Title: Drosophila melanogaster mRpL47 (Large ribosomal subunit protein uL29m)

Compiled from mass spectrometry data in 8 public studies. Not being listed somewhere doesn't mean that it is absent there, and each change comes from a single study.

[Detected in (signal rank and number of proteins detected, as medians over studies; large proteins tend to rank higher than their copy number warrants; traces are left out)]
* flight muscle	#750 of 2200 (1 study)
* whole body	#2300 of 4900 (2 studies, 1500 to 3000)
* testis	#2500 of 5700 (1 study)
* larva	#2500 of 5100 (2 studies, 2400 to 2700)
* prepupa	#3000 of 6900 (1 study)

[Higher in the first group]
* heterozygous atg2 mutation vs mtDNA mutator alone — whole third instar Drosophila melanogaster larvae — 1.7× (n=4)
* heterozygous dilp1 mutation vs mtDNA mutator alone — whole third instar Drosophila melanogaster larvae — 1.8× (n=4)

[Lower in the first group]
* POLγ exonuclease-deficient mtDNA mutator vs tamas wild-type control — whole third instar Drosophila melanogaster larvae — 1.8× (n=4)

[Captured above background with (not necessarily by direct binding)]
* Vasa-GFP pull-down vs GFP alone — anti-GFP pull-downs from ovaries of transgenic Drosophila melanogaster flies — quantified only in Vasa (n=3)

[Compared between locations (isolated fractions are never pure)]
* jump muscle vs flight muscle — Drosophila melanogaster — 2.6× lower (n=2)